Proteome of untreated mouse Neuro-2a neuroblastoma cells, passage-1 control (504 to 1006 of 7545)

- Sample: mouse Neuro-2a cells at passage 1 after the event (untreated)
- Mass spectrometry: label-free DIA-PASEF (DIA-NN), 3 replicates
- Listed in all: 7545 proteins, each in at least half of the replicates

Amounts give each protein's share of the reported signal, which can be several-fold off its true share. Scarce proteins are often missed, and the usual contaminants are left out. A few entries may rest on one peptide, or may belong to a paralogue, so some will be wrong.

gene	protein_name	share (ppm)
Stt3a	Dolichyl-diphosphooligosaccharide--protein glycosyltransferase subunit STT3A	410
Dpysl2	Dihydropyrimidinase-related protein 2	410
Atp6v1b2	V-type proton ATPase subunit B, brain isoform	410
Nop56	Nucleolar protein 56	410
Uggt1	UDP-glucose:glycoprotein glucosyltransferase 1	400
Rps21	Small ribosomal subunit protein eS21	400
Arpc3	Actin-related protein 2/3 complex subunit 3	400
Slc16a3	Monocarboxylate transporter 4	400
Lman1	Protein ERGIC-53	400
Manf	Mesencephalic astrocyte-derived neurotrophic factor	400
Hadha	Trifunctional enzyme subunit alpha, mitochondrial	400
Tmed10	Transmembrane emp24 domain-containing protein 10	400
Ssb	Lupus La protein homolog	400
Ahnak	AHNAK nucleoprotein (desmoyokin)	400
Suclg2	Succinate--CoA ligase [GDP-forming] subunit beta, mitochondrial	400
Ywhah	14-3-3 protein eta	400
Eif3i	Eukaryotic translation initiation factor 3 subunit I	400
Rbbp4	Histone-binding protein RBBP4	390
Sf3b6	Splicing factor 3B subunit 6	390
Ndufab1	Acyl carrier protein, mitochondrial	390
Nsf	Vesicle-fusing ATPase	390
Ap1b1/Ap2b1	AP-1 complex subunit beta-1	390
Arl6ip5	PRA1 family protein 3	390
Mydgf	Myeloid-derived growth factor	390
Tpm3/Tpm1	Tropomyosin alpha-3 chain	390
Nipbl	Nipped-B-like protein	390
Kars1	Lysine--tRNA ligase	390
Plod3	Multifunctional procollagen lysine hydroxylase and glycosyltransferase LH3	390
Scarb2	Lysosome membrane protein 2	390
Disp1	Protein dispatched homolog 1	390
Arf1/Arf3	ADP-ribosylation factor 1	390
Septin7/Septin10/Septin14	Septin-7	390
Gar1	H/ACA ribonucleoprotein complex subunit 1	390
Hdgf	Hepatoma-derived growth factor	380
Slc7a5	Large neutral amino acids transporter small subunit 1	380
Coa3	Cytochrome c oxidase assembly factor 3 homolog, mitochondrial	380
Nucb1	Nucleobindin-1	380
Cbx1	Chromobox protein homolog 1	380
Pgam1	Phosphoglycerate mutase 1	380
Dnttip2	Deoxynucleotidyltransferase terminal-interacting protein 2	380
Prep	Prolyl endopeptidase	380
Pck2	Phosphoenolpyruvate carboxykinase [GTP], mitochondrial	380
Macroh2a1	Core histone macro-H2A.1	380
Uqcr10	Cytochrome b-c1 complex subunit 9	380
Lap3	Cytosol aminopeptidase	380
Sf3b2	Splicing factor 3B subunit 2	370
U2af1	Splicing factor U2AF 35 kDa subunit	370
Ddx46	Probable ATP-dependent RNA helicase DDX46	370
Sf3b1	Splicing factor 3B subunit 1	370
Ina	Alpha-internexin	370
Atp6v1a	V-type proton ATPase catalytic subunit A	370
Yars1	Tyrosine--tRNA ligase, cytoplasmic	370
Ctsz	Cathepsin Z	370
Pdcd6ip	Programmed cell death 6-interacting protein	370
Letm1	Mitochondrial proton/calcium exchanger protein	370
Ppp1cc/Ppp1cb/Ppp1ca	Serine/threonine-protein phosphatase PP1-gamma catalytic subunit	370
Snrpb	Small nuclear ribonucleoprotein-associated protein B	360
Rbm14	RNA-binding protein 14	360
Txndc12	Thioredoxin domain-containing protein 12	360
Abcb6	ATP-binding cassette sub-family B member 6	360
Lbr	Delta(14)-sterol reductase LBR	360
Eif1/Eif1b	Eukaryotic translation initiation factor 1	360
Slc7a14	Solute carrier family 7 member 14	360
Psat1	Phosphoserine aminotransferase	360
Slirp	SRA stem-loop-interacting RNA-binding protein, mitochondrial	360
Atad3a	ATPase family AAA domain-containing protein 3A	360
Fasn	Fatty acid synthase	360
Sh3bgrl3	SH3 domain-binding glutamic acid-rich-like protein 3	360
Nup93	Nuclear pore complex protein Nup93	360
Tmx3	Protein disulfide-isomerase TMX3	360
Prpf8	Pre-mRNA-processing-splicing factor 8	360
Ppp2r1a	Serine/threonine-protein phosphatase 2A 65 kDa regulatory subunit A alpha isoform	360
Atp4a	Potassium-transporting ATPase alpha chain 1	350
Glrx3	Glutaredoxin-3	350
Uhrf1	E3 ubiquitin-protein ligase UHRF1	350
Rab6a/Rab6b	Ras-related protein Rab-6A	350
Tbca	Tubulin-specific chaperone A	350
Cttn	Src substrate cortactin	350
Srsf9	Serine/arginine-rich splicing factor 9	350
Actbl2	Beta-actin-like protein 2	350
Nomo1	BOS complex subunit NOMO1	350
Tra2a	Transformer-2 protein homolog alpha	350
Micall2	MICAL-like protein 2	350
Apoo	MICOS complex subunit Mic26	350
Tubb2b/Tubb2a	Tubulin beta-2B chain	350
Srrm1	Serine/arginine repetitive matrix protein 1	350
Emd	Emerin	350
Rab9a	Ras-related protein Rab-9A	350
Psmd7	26S proteasome non-ATPase regulatory subunit 7	350
Api5	Apoptosis inhibitor 5	350
Wdr1	WD repeat-containing protein 1	350
Ccdc47	PAT complex subunit CCDC47	350
Thrap3	Thyroid hormone receptor-associated protein 3	350
Psma4	Proteasome subunit alpha type-4	350
Rpl18a	Large ribosomal subunit protein eL20	350
Hmga1	High mobility group protein HMG-I/HMG-Y	350
Emc8	ER membrane protein complex subunit 8	350
Scg2	Secretogranin-2	350
Sf3a1	Splicing factor 3A subunit 1	350
Stoml2	Stomatin-like protein 2, mitochondrial	350
Ak1	Adenylate kinase isoenzyme 1	340
Rrp9	U3 small nucleolar RNA-interacting protein 2	340
M6pr	Cation-dependent mannose-6-phosphate receptor	340
Gfm1	Elongation factor G, mitochondrial	340
Snrpd2	Small nuclear ribonucleoprotein Sm D2	340
Srprb	Signal recognition particle receptor subunit beta	340
Znf592	Zinc finger protein 592	340
Pgrmc1	Membrane-associated progesterone receptor component 1	340
Coq9	Ubiquinone biosynthesis protein COQ9, mitochondrial	340
Snrpb2	U2 small nuclear ribonucleoprotein B''	340
Ssr4	Translocon-associated protein subunit delta	340
Tfam	Transcription factor A, mitochondrial	340
Smc1a	Structural maintenance of chromosomes protein 1A	340
Tsfm	Elongation factor Ts, mitochondrial	340
Suclg1	Succinate--CoA ligase [ADP/GDP-forming] subunit alpha, mitochondrial	340
Clic1	Chloride intracellular channel protein 1	340
Atp5mg	ATP synthase F(0) complex subunit g, mitochondrial	340
Eif3g	Eukaryotic translation initiation factor 3 subunit G	340
Lamtor1	Ragulator complex protein LAMTOR1	340
Pafah1b1	Platelet-activating factor acetylhydrolase IB subunit beta	340
Anxa2	Annexin A2	330
Ruvbl1	RuvB-like 1	330
Ahcy	Adenosylhomocysteinase	330
Timeless	Protein timeless homolog	330
Sgta	Small glutamine-rich tetratricopeptide repeat-containing protein alpha	330
Glud1	Glutamate dehydrogenase 1, mitochondrial	330
Nars1	Asparagine--tRNA ligase, cytoplasmic	330
Timm13	Mitochondrial import inner membrane translocase subunit Tim13	330
Actr3	Actin-related protein 3	330
Eif3j1/Eif3j2	Eukaryotic translation initiation factor 3 subunit J-A	330
Ube2d2/Ube2d2b/Ube2d3	Ubiquitin-conjugating enzyme E2 D2	330
Fam162a	Protein FAM162A	330
Slc25a12	Electrogenic aspartate/glutamate antiporter SLC25A12, mitochondrial	330
Rps15	Small ribosomal subunit protein uS19	330
Atp5mj	ATP synthase F(0) complex subunit j, mitochondrial	320
Anxa6	Annexin A6	320
Ccdc150	Coiled-coil domain-containing protein 150	320
Cadm1	Cell adhesion molecule 1	320
Stmn3	Stathmin-3	320
Smarcc1	SWI/SNF complex subunit SMARCC1	320
Crmp1	Dihydropyrimidinase-related protein 1	320
Mest	Mesoderm-specific transcript protein	320
Ebna1bp2	Probable rRNA-processing protein EBP2	320
Ndufa9	NADH dehydrogenase [ubiquinone] 1 alpha subcomplex subunit 9, mitochondrial	320
Pmpcb	Mitochondrial-processing peptidase subunit beta	320
Psmd2	26S proteasome non-ATPase regulatory subunit 2	320
Eif3f	Eukaryotic translation initiation factor 3 subunit F	320
Ube2v2/Ube2v1	Ubiquitin-conjugating enzyme E2 variant 2	320
Rps28	Small ribosomal subunit protein eS28	320
Tmed7	Transmembrane p24-trafficking protein 7	310
Ap2m1	AP-2 complex subunit mu	310
Sec63	Translocation protein SEC63 homolog	310
Snx3	Sorting nexin-3	310
Eif2s2	Eukaryotic translation initiation factor 2 subunit 2	310
Mtx2	Metaxin-2	310
Ndufb5	NADH dehydrogenase [ubiquinone] 1 beta subcomplex subunit 5, mitochondrial	310
Nop16	Nucleolar protein 16	310
Ndufa2	NADH dehydrogenase [ubiquinone] 1 alpha subcomplex subunit 2	310
Praf2	PRA1 family protein 2	310
Atp6v0a1	V-type proton ATPase 116 kDa subunit a 1	310
Eif3l	Eukaryotic translation initiation factor 3 subunit L	310
Magohb/Magoh	Protein mago nashi homolog 2	310
Map1a	Microtubule-associated protein 1A	310
Snrnp200	U5 small nuclear ribonucleoprotein 200 kDa helicase	310
Anxa5	Annexin A5	300
Acly	ATP-citrate synthase	300
Palm	Paralemmin-1	300
Fam3c	Protein FAM3C	300
Sfxn1	Sideroflexin-1	300
Ap2a2	AP-2 complex subunit alpha-2	300
Acsl4	Long-chain-fatty-acid--CoA ligase 4	300
Stx12	Syntaxin-12	300
Pycr2	Pyrroline-5-carboxylate reductase 2	300
Hnrnpl	Heterogeneous nuclear ribonucleoprotein L	300
Spcs2	Signal peptidase complex subunit 2	300
Ilf3/Strbp	Interleukin enhancer-binding factor 3	300
Eif4e	Eukaryotic translation initiation factor 4E	300
Rab14	Ras-related protein Rab-14	300
Mcm3	DNA replication licensing factor MCM3	300
Hspb8	Heat shock protein beta-8	300
Idh3b	Isocitrate dehydrogenase	300
Cox7a2l	Cytochrome c oxidase subunit 7A2-like, mitochondrial	300
Dek	Protein DEK	300
Rnps1	RNA-binding protein with serine-rich domain 1	290
Nup62	Nuclear pore glycoprotein p62	290
Actl6a	Actin-like protein 6A	290
Ncln	BOS complex subunit NCLN	290
Sumo1	Small ubiquitin-related modifier 1	290
Ahctf1	Protein ELYS	290
Nsun2	RNA cytosine C(5)-methyltransferase NSUN2	290
Znf326	DBIRD complex subunit ZNF326	290
Clint1	Clathrin interactor 1	290
Tkt	Transketolase	290
Lsm6	U6 snRNA-associated Sm-like protein LSm6	290
Puf60	Poly(U)-binding-splicing factor PUF60	290
Akr1b1	Aldo-keto reductase family 1 member B1	290
Septin9	Septin-9	290
Rpf2	Ribosome production factor 2 homolog	290
Arglu1	Arginine and glutamate-rich protein 1	290
Aimp1	Aminoacyl tRNA synthase complex-interacting multifunctional protein 1	290
Sf3a3	Splicing factor 3A subunit 3	290
Hsd17b4	Peroxisomal multifunctional enzyme type 2	290
Anp32a	Acidic leucine-rich nuclear phosphoprotein 32 family member A	290
Slc25a24	Mitochondrial adenyl nucleotide antiporter SLC25A24	290
Srrt	Serrate RNA effector molecule homolog	290
Gpi	Glucose-6-phosphate isomerase	290
Baz1b	Tyrosine-protein kinase BAZ1B	290
Slc25a1	Tricarboxylate transport protein, mitochondrial	290
H2aj/H2ac21/H2ac20/…	Histone H2A.J	280
Psma6	Proteasome subunit alpha type-6	280
Csnk2a1	Casein kinase II subunit alpha	280
Rrp8	Ribosomal RNA-processing protein 8	280
Phf5a	PHD finger-like domain-containing protein 5A	280
Pex14	Peroxisomal membrane protein PEX14	280
Tpm1	Tropomyosin alpha-1 chain	280
Rbm39	RNA-binding protein 39	280
Pam16	Mitochondrial import inner membrane translocase subunit TIM16	280
Prpf40a	Pre-mRNA-processing factor 40 homolog A	280
Psmc2	26S proteasome regulatory subunit 7	280
Lmnb2	Lamin-B2	280
Arpc5	Actin-related protein 2/3 complex subunit 5	280
Vps26a	Vacuolar protein sorting-associated protein 26A	280
Gcn1	Stalled ribosome sensor GCN1	280
Sucla2	Succinate--CoA ligase [ADP-forming] subunit beta, mitochondrial	280
Dhx15	ATP-dependent RNA helicase DHX15	280
H1f10	H1 histone family, member X	280
Nmt2/Nmt1	Glycylpeptide N-tetradecanoyltransferase 2	280
Ddx39a	ATP-dependent RNA helicase DDX39A	280
Nop58	Nucleolar protein 58	280
Atic	Bifunctional purine biosynthesis protein ATIC	280
Eftud2	116 kDa U5 small nuclear ribonucleoprotein component	280
Atp6ap2	Renin receptor	280
Slc38a2	Sodium-coupled neutral amino acid symporter 2	280
Epb41l2	Band 4.1-like protein 2	270
Tpr	Nucleoprotein TPR	270
Ipo5	Importin-5	270
Slc1a5	Amino acid transporter	270
Wdr12	Ribosome biogenesis protein WDR12	270
Kras	GTPase KRas	270
Micos13	MICOS complex subunit MIC13	270
Eif3a	Eukaryotic translation initiation factor 3 subunit A	270
Ank3	Ankyrin-3	270
Rars1	Arginine--tRNA ligase, cytoplasmic	270
Pld3	5'-3' exonuclease PLD3	270
Gls	Glutaminase kidney isoform, mitochondrial	270
Tomm22	Mitochondrial import receptor subunit TOM22 homolog	270
Erlin2	Erlin-2	270
Nif3l1	NIF3-like protein 1	270
Ccdc124	Coiled-coil domain-containing protein 124	270
Psmb5	Proteasome subunit beta type-5	270
Hk2/Hkdc1	Hexokinase-2	270
Ktn1	Kinectin	270
Bag3	BAG family molecular chaperone regulator 3	270
Tdrkh	Tudor and KH domain-containing protein	270
Tmpo	Lamina-associated polypeptide 2, isoforms alpha/zeta	270
Nifk	MKI67 FHA domain-interacting nucleolar phosphoprotein	270
Dad1	Dolichyl-diphosphooligosaccharide--protein glycosyltransferase subunit DAD1	270
Hnrnph2	Heterogeneous nuclear ribonucleoprotein H2	270
Eef1a2	Elongation factor 1-alpha 2	270
Uba1	Ubiquitin-like modifier-activating enzyme 1	270
Ptms	Parathymosin	270
Rdh11	Retinol dehydrogenase 11	270
Timm8a1	Mitochondrial import inner membrane translocase subunit Tim8 A	270
Psmd12	26S proteasome non-ATPase regulatory subunit 12	270
Rpl14	Large ribosomal subunit protein eL14	270
Ola1	Obg-like ATPase 1	270
Fbxo30	F-box only protein 30	260
Cenpv	Centromere protein V	260
Dnajc7	DnaJ homolog subfamily C member 7	260
Zscan25	Zinc finger and SCAN domain-containing 25	260
Scaf11	SR-related CTD-associated factor 11	260
Smarce1	SWI/SNF-related matrix-associated actin-dependent regulator of chromatin subfamily E member 1	260
Vat1l	Synaptic vesicle membrane protein VAT-1 homolog-like	260
Hnrnpul2	Heterogeneous nuclear ribonucleoprotein U-like protein 2	260
Cltb	Clathrin light chain B	260
Vrk1	Serine/threonine-protein kinase VRK1	260
Rrs1	Ribosome biogenesis regulatory protein homolog	260
Psmd13	26S proteasome non-ATPase regulatory subunit 13	260
Cycs	Cytochrome c, somatic	260
Pnn	Pinin	260
Eif3h	Eukaryotic translation initiation factor 3 subunit H	260
Add1	Alpha-adducin	260
Atp6v1f	V-type proton ATPase subunit F	260
Sdf2l1	Stromal cell-derived factor 2-like protein 1	260
Prph	Peripherin	260
Uchl5	Ubiquitin carboxyl-terminal hydrolase isozyme L5	260
Tnpo1	Transportin-1	260
Kpna3/Kpna4	Importin subunit alpha-4	260
Cd47	Integrin-associated protein	260
Acot10/Acot9	Acyl-coenzyme A thioesterase 10, mitochondrial	260
Magea13	MAGE family member A13	260
Ranbp2	E3 SUMO-protein ligase RanBP2	260
Snrpf	Small nuclear ribonucleoprotein F	260
Sec61a1/Sec61a2	Protein transport protein Sec61 subunit alpha isoform 1	260
Cstb	Cystatin-B	260
Mrpl53	Large ribosomal subunit protein mL53	260
Sap18	Histone deacetylase complex subunit SAP18	260
Pdhx	Pyruvate dehydrogenase protein X component, mitochondrial	260
Fabp5	Fatty acid-binding protein 5	260
Cotl1	Coactosin-like protein	260
Asz1	Ankyrin repeat, SAM and basic leucine zipper domain-containing protein 1	250
Fam50b/Fam50a	Protein FAM50B	250
Rplp1	Large ribosomal subunit protein P1	250
Smchd1	Structural maintenance of chromosomes flexible hinge domain-containing protein 1	250
Smc3	Structural maintenance of chromosomes protein 3	250
Aldh9a1	4-trimethylaminobutyraldehyde dehydrogenase	250
Psmc6	26S proteasome regulatory subunit 10B	250
Dnajb12	DnaJ homolog subfamily B member 12	250
Uqcc2	Ubiquinol-cytochrome c reductase complex assembly factor 2	250
Eif2s3x/Eif2s3y	Eukaryotic translation initiation factor 2 subunit 3, X-linked	250
Nptn	Neuroplastin	250
Rtcb	RNA-splicing ligase RtcB homolog	250
Gaa	Lysosomal alpha-glucosidase	250
Gtpbp4	GTP-binding protein 4	250
Mcm4	DNA replication licensing factor MCM4	250
Rassf1	Ras association domain-containing protein 1	250
Arpc2	Actin-related protein 2/3 complex subunit 2	250
Ndufs2	NADH dehydrogenase [ubiquinone] iron-sulfur protein 2, mitochondrial	250
Sec62	Translocation protein SEC62	250
Arpc4	Actin-related protein 2/3 complex subunit 4	250
Mrpl58	Large ribosomal subunit protein mL62	250
Rnf213	E3 ubiquitin-protein ligase RNF213	250
Pgd	6-phosphogluconate dehydrogenase, decarboxylating	250
Acadm	Medium-chain specific acyl-CoA dehydrogenase, mitochondrial	250
Bdh1	D-beta-hydroxybutyrate dehydrogenase, mitochondrial	250
Lima1	LIM domain and actin-binding protein 1	250
Rpl10	Large ribosomal subunit protein uL16	250
Arf2	ADP-ribosylation factor 2	250
Crip2	Cysteine-rich protein 2	250
Nes	Nestin	250
Hibadh	3-hydroxyisobutyrate dehydrogenase, mitochondrial	250
Tcea1	Transcription elongation factor A protein 1	250
Hdac1	Histone deacetylase 1	250
Nop2	Probable 28S rRNA (cytosine-C(5))-methyltransferase	250
Lin7c	Protein lin-7 homolog C	250
Lars1	Leucine--tRNA ligase, cytoplasmic	250
Psme1/Psme2	Proteasome activator complex subunit 1	250
Ptbp2	Polypyrimidine tract-binding protein 2	240
Cpeb2	Cytoplasmic polyadenylation element-binding protein 2	240
Psmd4	26S proteasome non-ATPase regulatory subunit 4	240
Emc2	ER membrane protein complex subunit 2	240
Ythdf3/Ythdf1	YTH domain-containing family protein 3	240
Ppid	Peptidyl-prolyl cis-trans isomerase D	240
Ubqln2	Ubiquilin-2	240
Golga5	Golgin subfamily A member 5	240
Plod1	Procollagen-lysine,2-oxoglutarate 5-dioxygenase 1	240
Eif5b	Eukaryotic translation initiation factor 5B	240
Ilf2	Interleukin enhancer-binding factor 2	240
Psme3	Proteasome activator complex subunit 3	240
Tesc	Calcineurin B homologous protein 3	240
Rabl6	Rab-like protein 6	240
Impdh2	Inosine-5'-monophosphate dehydrogenase 2	240
Plrg1	Pleiotropic regulator 1	240
Pspc1	Paraspeckle component 1	240
Fdps	Farnesyl pyrophosphate synthase	240
Srsf10	Serine/arginine-rich splicing factor 10	240
Cluh	Clustered mitochondria protein homolog	240
Gadd45gip1	Large ribosomal subunit protein mL64	240
Dctn2	Dynactin subunit 2	240
G6pdx	Glucose-6-phosphate 1-dehydrogenase X	240
Hars1/Hars2	Histidine--tRNA ligase, cytoplasmic	240
Pdcd5	Programmed cell death protein 5	240
Vbp1	Prefoldin subunit 3	240
Crip1	Cysteine-rich protein 1	240
Psmd11	26S proteasome non-ATPase regulatory subunit 11	240
Znf655	Zinc finger protein 655	240
Safb	Scaffold attachment factor B1	240
Colgalt1	Procollagen galactosyltransferase 1	240
Gdpd1	Lysophospholipase D GDPD1	240
Clpp	ATP-dependent Clp protease proteolytic subunit, mitochondrial	240
Luzp4	Leucine zipper protein 4	240
Ndufv2	NADH dehydrogenase [ubiquinone] flavoprotein 2, mitochondrial	240
Stau1	Double-stranded RNA-binding protein Staufen homolog 1	240
Cand1	Cullin-associated NEDD8-dissociated protein 1	240
Fip1l1	Pre-mRNA 3'-end-processing factor FIP1	240
Tmed2	Transmembrane emp24 domain-containing protein 2	240
Tmem59	Transmembrane protein 59	240
Scp2	Sterol carrier protein 2	240
Rcn1	Reticulocalbin-1	230
Get3	ATPase GET3	230
Ddah1	N(G),N(G)-dimethylarginine dimethylaminohydrolase 1	230
Ccar1	Cell division cycle and apoptosis regulator protein 1	230
Nfu1	NFU1 iron-sulfur cluster scaffold homolog, mitochondrial	230
Rad23b	UV excision repair protein RAD23 homolog B	230
Timm44	Mitochondrial import inner membrane translocase subunit TIM44	230
Man2a1	Alpha-mannosidase 2	230
Atp6v1e1/Atp6v1e2	V-type proton ATPase subunit E 1	230
Eif3d	Eukaryotic translation initiation factor 3 subunit D	230
Far1	Fatty acyl-CoA reductase 1	230
Atl2	Atlastin-2	230
Sf3a2	Splicing factor 3A subunit 2	230
Ociad1	OCIA domain-containing protein 1	230
Ddx18	ATP-dependent RNA helicase DDX18	230
Srrm2	Serine/arginine repetitive matrix protein 2	230
Cox17	Cytochrome c oxidase copper chaperone	230
Sf3b4	Splicing factor 3B subunit 4	230
Eloc	Elongin-C	230
Hnrnph3	Heterogeneous nuclear ribonucleoprotein H3	230
Plin3	Perilipin-3	230
Parp1	Poly [ADP-ribose] polymerase	230
Ncstn	Nicastrin	230
Ndufa10	NADH dehydrogenase [ubiquinone] 1 alpha subcomplex subunit 10, mitochondrial	230
Luc7l2	Putative RNA-binding protein Luc7-like 2	230
Grsf1	G-rich sequence factor 1	230
Copb2	Coatomer subunit beta'	230
Ngfr	Tumor necrosis factor receptor superfamily member 16	230
Slc25a11	Mitochondrial 2-oxoglutarate/malate carrier protein	230
Srpra	Signal recognition particle receptor subunit alpha	230
Gnao1	Guanine nucleotide-binding protein G(o) subunit alpha	230
Arhgef7	Rho guanine nucleotide exchange factor 7	230
Nsfl1c	NSFL1 cofactor p47	230
Tmem109	Voltage-gated monoatomic cation channel TMEM109	230
Eif3e	Eukaryotic translation initiation factor 3 subunit E	230
D8Ertd738e	Leydig cell tumor 10 kDa protein homolog	220
Paics	Bifunctional phosphoribosylaminoimidazole carboxylase/phosphoribosylaminoimidazole succinocarboxamide synthetase	220
Gstm1	Glutathione S-transferase Mu 1	220
Abat	4-aminobutyrate aminotransferase, mitochondrial	220
Mcm7	DNA replication licensing factor MCM7	220
Kifc1	Kinesin-like protein KIFC1	220
Cryzl1	Quinone oxidoreductase-like protein 1	220
Acin1	Apoptotic chromatin condensation inducer in the nucleus	220
Etf1	Eukaryotic peptide chain release factor subunit 1	220
Dbnl	Drebrin-like protein	220
Zmpste24	CAAX prenyl protease 1 homolog	220
Ubap2l	Ubiquitin-associated protein 2-like	220
Napa	Alpha-soluble NSF attachment protein	220
Rcn2	Reticulocalbin-2	220
Cad	Multifunctional protein CAD	220
Bub3	Mitotic checkpoint protein BUB3	220
Itm2c	Integral membrane protein 2C	220
Tp53bp1	TP53-binding protein 1	220
Nup153	Nuclear pore complex protein Nup153	220
Fv4	MLV-related proviral Env polyprotein	220
Scamp1	Secretory carrier-associated membrane protein 1	220
Nup35	Nucleoporin NUP35	220
Lsm3	U6 snRNA-associated Sm-like protein LSm3	220
Mcm6	DNA replication licensing factor MCM6	220
Pgrmc2	Membrane-associated progesterone receptor component 2	220
Mrps22	Small ribosomal subunit protein mS22	220
Gng2	Guanine nucleotide-binding protein G(I)/G(S)/G(O) subunit gamma-2	220
Mrps23	Small ribosomal subunit protein mS23	220
Dazap1	DAZ-associated protein 1	220
Mrpl41	Large ribosomal subunit protein mL41	220
Dhdds	Dehydrodolichyl diphosphate synthase complex subunit Dhdds	220
Srp54	Signal recognition particle subunit SRP54	220
Septin11	Septin-11	220
Pfdn2	Prefoldin subunit 2	220
Dhcr7	7-dehydrocholesterol reductase	220
Vps18	Vacuolar protein sorting-associated protein 18 homolog	220
Cdv3	Protein CDV3	220
Rcn3	Reticulocalbin-3	210
Phox2b/Rax/Arx/…	Paired mesoderm homeobox protein 2B	210
Src/Fyn/Yes1	Proto-oncogene tyrosine-protein kinase Src	210
Gsn	Gelsolin	210
Pom121	Nuclear envelope pore membrane protein POM 121	210
Ahsa1	Activator of 90 kDa heat shock protein ATPase homolog 1	210
Itgb3	Integrin beta-3	210
Mtres1	Mitochondrial transcription rescue factor 1	210
Gnai2	Guanine nucleotide-binding protein G(i) subunit alpha-2	210
Prpf6	Pre-mRNA-processing factor 6	210
Hmox2	Heme oxygenase 2	210
Cnn3	Calponin-3	210
Srp68	Signal recognition particle subunit SRP68	210
Fam76b	Protein FAM76B	210
Btf3	Transcription factor BTF3	210
Thop1	Thimet oligopeptidase	210
Pfdn6	Prefoldin subunit 6	210
Eif4b	Eukaryotic translation initiation factor 4B	210
Dnajc8	DnaJ homolog subfamily C member 8	210
Pfdn1	Prefoldin subunit 1	210
Pnpt1	Polyribonucleotide nucleotidyltransferase 1, mitochondrial	210
Lpin1	Phosphatidate phosphatase LPIN1	210
Bcat1	Branched-chain-amino-acid aminotransferase, cytosolic	210
Clpx	ATP-dependent clpX-like chaperone, mitochondrial	210
Chd4	Chromodomain-helicase-DNA-binding protein 4	210
Tfg	TFG protein	210
Pdcd11	Protein RRP5 homolog	210
Ppa2	Inorganic pyrophosphatase 2, mitochondrial	210
Arpc1b	Actin-related protein 2/3 complex subunit 1B	210
Ndufs6	NADH dehydrogenase [ubiquinone] iron-sulfur protein 6, mitochondrial	210
Cd9	CD9 antigen	210
Rdx	Radixin	210
Luc7l3	Luc7-like protein 3	210
Pcmt1	Protein-L-isoaspartate(D-aspartate) O-methyltransferase	210
Creld2	Protein disulfide isomerase Creld2	210
Ttyh3	Protein tweety homolog 3	210
Psmb7	Proteasome subunit beta type-7	210
Vcl	Vinculin	210
Trnt1	CCA tRNA nucleotidyltransferase 1, mitochondrial	210
Usp14	Ubiquitin carboxyl-terminal hydrolase 14	210
Prmt1	Protein arginine N-methyltransferase 1	210
Myh10/Myh14	Myosin-10	210
Psmd6	26S proteasome non-ATPase regulatory subunit 6	210
Pmpca	Mitochondrial-processing peptidase subunit alpha	210
Faf2	FAS-associated factor 2	210
Stxbp1	Syntaxin-binding protein 1	210
Ndufb8	NADH dehydrogenase [ubiquinone] 1 beta subcomplex subunit 8, mitochondrial	210
Psap	Prosaposin	210
Bin3	Bridging integrator 3	210
Utp4	U3 small nucleolar RNA-associated protein 4 homolog	210
Flnc	Filamin-C	210
Actr2	Actin-related protein 2	210
Rpl36a	Large ribosomal subunit protein eL42	210